# GPI alpha-1,4-mannosyltransferase I, stabilizing subunit (PIGX) in Homo sapiens [Q8TBF5]

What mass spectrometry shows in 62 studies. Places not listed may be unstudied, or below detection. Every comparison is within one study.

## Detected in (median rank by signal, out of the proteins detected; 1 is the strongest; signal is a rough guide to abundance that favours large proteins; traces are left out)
• breast tumor [rank 2400 of 4600 (1 study)]
• germinal vesicle oocytes [rank 2900 of 6000 (1 study)]
• 2-cell embryo [rank 3200 of 6100 (1 study)]
• AsPC-1 cells [rank 3400 of 6700 (1 study)]
• blastocyst [rank 3200 of 5800 (1 study)]
• iPSC-derived dopaminergic neurons [rank 4000 of 8800 (1 study)]
• pancreatic cancer cells [rank 3200 of 5100 (2 studies, 2000 to 4400)]
• LNCaP cells [rank 3600 of 6300 (3 studies, 3500 to 3900)]
• THP-1 macrophages [rank 3400 of 5500 (1 study)]
• iPSC-derived cardioids [rank 3200 of 4600 (1 study)]
• thoracic aorta [rank 3900 of 6800 (1 study)]
• prostate cancer organoids [rank 4000 of 7100 (1 study)]
• Panc 10.05 cells [rank 3500 of 5500 (1 study)]
• HEK293 cells [rank 4400 of 8100 (3 studies, 3900 to 6800)]
• SW480 cells [rank 4600 of 8500 (1 study)]
• MCF7 cells [rank 4500 of 7800 (1 study)]
• NCI-H660 cells [rank 5000 of 9500 (1 study)]
• SH-SY5Y cells [rank 4600 of 8000 (2 studies, 4000 to 5200)]
• CD4+ T cells [rank 4700 of 7700 (1 study)]
• Huh7 cells [rank 5600 of 11000 (1 study)]
• A549 cells (Homo sapiens with Influenza A virus) [rank 5200 of 8800 (2 studies, 5000 to 5300)]
• A549 cells [rank 5000 of 8100 (3 studies, 4700 to 5500)]
• iPSC-derived midbrain progenitor cells [rank 4600 of 6700 (1 study)]
• NCI-H1975 cells [rank 5100 of 7900 (1 study)]
• COR-L24 cells [rank 5500 of 8500 (1 study)]
• TT cells [rank 5400 of 8100 (1 study)]
• BE(2)-C cells [rank 5200 of 7400 (1 study)]
• MCF7 and T47D cells [rank 5200 of 7400 (1 study)]
• BT-20 cells [rank 5400 of 8100 (1 study)]
• MIA PaCa-2 cells [rank 5600 of 8600 (1 study)]
• SK-MEL-2 cells [rank 5500 of 8000 (1 study)]
• mobilized peripheral blood CD34+ cells [rank 5600 of 8300 (1 study)]
• iPSC-derived macrophages [rank 6100 of 9100 (1 study)]
• PANC-1 cells [rank 5800 of 8400 (1 study)]
• prostate cancer cells [rank 6300 of 9600 (1 study)]
• SW1463 cells [rank 6000 of 8600 (1 study)]
• HCT116 cells [rank 6700 of 11000 (1 study)]
• MDA-MB-468 cells [rank 6700 of 11000 (1 study)]
• Merkel cell carcinoma xenograft tumor (Homo sapiens with Mus musculus) [rank 7100 of 11000 (1 study)]
• LS180 cells [rank 7400 of 11000 (1 study)]
• SK-MEL-28 cells [rank 7600 of 11000 (1 study)]

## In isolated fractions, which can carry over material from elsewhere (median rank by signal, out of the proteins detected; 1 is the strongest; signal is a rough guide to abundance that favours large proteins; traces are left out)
• neuroblastoma xenograft, plasma membrane [rank 980 of 4300 (1 study)]
• NB-EBC1 cells, plasma membrane [rank 1500 of 5000 (1 study)]

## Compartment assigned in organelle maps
• endoplasmic reticulum [HEK293 cells, A549 cells]

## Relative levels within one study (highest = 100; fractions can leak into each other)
• T47D cells 100, HCC1419 cells 64, HCC38 cells 57, MCF7 cells 56, down to CAL-51 cells 33
• COG-LL-394h cells 100, MOLT-14 cells 97, COG-LL-402h cells 90, MOLT-13 cells 84, down to TANOUE cells 25
• AsPC-1 cells 100, Panc 10.05 cells 72, PANC-1 cells 9, MIA PaCa-2 cells 6, down to SW1990 cells 3

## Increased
• 22Rv1 prostate cancer cells vs benign RWPE-1 cells, both in MEM, in human 22Rv1 prostate cancer cells vs human RWPE-1 benign prostate epithelial cells: 2.5× (n=3)
• riboflavin-deficient vs 1 µM riboflavin medium, 144 h, in human A375 melanoma cells: 2.5× (n=5)
• narciclasine (24 h) vs DMSO, in human HMC3 microglial cells: 1.7× (n=3)
• day 7 of neuronal induction vs undifferentiated iPSCs, in human iPSC-derived cells carrying doxycycline-inducible NGN2, cultured feeder-free: 2.6× (n=3)
• day 14 of neuronal induction vs undifferentiated iPSCs, in human iPSC-derived cells carrying doxycycline-inducible NGN2, cultured feeder-free: 3.1× (n=3)
• day 17 of differentiation vs day 0, in human induced pluripotent stem cells differentiated into keratinocytes in culture: 2.3× (n=5)
• day 3 of neuronal differentiation vs undifferentiated iPSCs, in human KOLF2.1J iPSCs differentiated into neurons in culture: 2.4× (n=5)
• day 7 of neuronal differentiation vs undifferentiated iPSCs, in human KOLF2.1J iPSCs differentiated into neurons in culture: 3.1× (n=5)
• day 10 of neuronal differentiation vs undifferentiated iPSCs, in human KOLF2.1J iPSCs differentiated into neurons in culture: 3.1× (n=5)
• day 14 of neuronal differentiation vs undifferentiated iPSCs, in human KOLF2.1J iPSCs differentiated into neurons in culture: 3× (n=5); this study has 2 more such comparisons
• day 17 of differentiation vs day 0 iPSCs, in human Ff-I01 iPSCs differentiated into hepatocyte-like cells in 2D culture: 4.6× (n=2)
• activation for 18 h vs unstimulated, in human Jurkat T cells: 1.5× (n=3)
• LNCaP prostate cancer cells vs benign RWPE-1 cells, both in MEM, in human LNCaP prostate cancer cells vs human RWPE-1 benign prostate epithelial cells: 2.2× (n=3)
• compound T (48 h) vs DMSO, in human LNCaP cells: 1.5× (n=3)
• tamoxifen-resistant (TAMR) cells with 4-hydroxytamoxifen vs parental cells in normal medium, in human MCF7 breast cancer cells: 1.7× (n=3)
• PC3 prostate cancer cells vs benign RWPE-1 cells, both in MEM, in human PC3 prostate cancer cells vs human RWPE-1 benign prostate epithelial cells: 1.7× (n=3)
• day 8 vs day 0 of neuronal induction, 2D culture, in human ReNcell neural stem cells differentiated into neurons: 1.7× (n=2)
• day 18 vs day 0 of neuronal induction, 2D culture, in human ReNcell neural stem cells differentiated into neurons: 2.1× (n=2)
• day 8 vs day 0 of neuronal induction, 3D culture, in human ReNcell neural stem cells differentiated into neurons: 1.7× (n=2)
• day 18 vs day 0 of neuronal induction, 3D culture, in human ReNcell neural stem cells differentiated into neurons: 1.8× (n=2)
• PMA-differentiated M0 macrophages vs undifferentiated THP-1 monocytes, in PMA-differentiated human THP-1 macrophages vs human THP-1 cells: 1.7× (n=3)

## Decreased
• adrenocortical tumour vs normal adrenal tissue, in adrenal gland tissue from children: 1.8× (n=32)
• triple-negative breast tumor vs matched adjacent non-tumor tissue, in surgically resected breast tissue from patients with triple-negative breast cancer: 2.5× (n=9)
• MLN4924 (2 µM, 24 h) vs DMSO, in human HEK293T cells: 1.7× (n=3)
• iPSC 201B7 vs parental dermal fibroblasts, in human induced pluripotent stem cells 201B7 vs human dermal fibroblasts HDF1388 in culture: 1.6× (n=3)
• 10 µM TBBPA vs DMSO (8 days), in in vitro differentiated human SGBS adipocytes: 2.8× (n=4)
• 10 µM TCBPA vs DMSO (8 days), in in vitro differentiated human SGBS adipocytes: 2.2× (n=4)
• temozolomide for 6 days vs untreated, in human U251 glioblastoma cells under continuous temozolomide treatment: 2.4× (n=5)

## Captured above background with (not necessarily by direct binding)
• E273T envelope pull-down vs control pull-down, in anti-FLAG pull-downs from human HaCaT keratinocytes expressing FLAG-tagged dengue virus envelope protein: quantified only in HaCaT E273T (n=3)
• wild-type GCase pull-down vs empty vector control, in anti-FLAG pull-downs from human Flp-In T-REx HEK293 cells inducibly expressing V5-FLAG-tagged GCase or empty vector: 7.2× (n=2)
• E326K GCase pull-down vs empty vector control, in anti-FLAG pull-downs from human Flp-In T-REx HEK293 cells inducibly expressing V5-FLAG-tagged GCase or empty vector: 7.2× (n=2)
• L444P GCase pull-down vs empty vector control, in anti-FLAG pull-downs from human Flp-In T-REx HEK293 cells inducibly expressing V5-FLAG-tagged GCase or empty vector: 6.8× (n=2)
• GPER1-APEX2 proximity labelling vs APEX2-NES control, in streptavidin pull-downs of biotinylated proteins from human HEK293T cells transiently expressing APEX2 fusion proteins: quantified only in GPER1-APEX2 (n=3)
• GPER1-APEX2 with estradiol vs APEX2-NES control, in streptavidin pull-downs of biotinylated proteins from human HEK293T cells transiently expressing APEX2 fusion proteins: quantified only in GPER1-APEX2 + E2 (n=3)
• FLAG-USP19 pull-down vs FLAG-MXRA8 pull-down, in anti-FLAG pull-downs from human HEK293T cells: 3× (n=4)
• PRICKLE2 miniTurboID vs miniTurboID alone, in streptavidin pull-downs of biotinylated proteins from human HEK293 T-REx cells expressing miniTurboID-V5: 3.1× (n=5)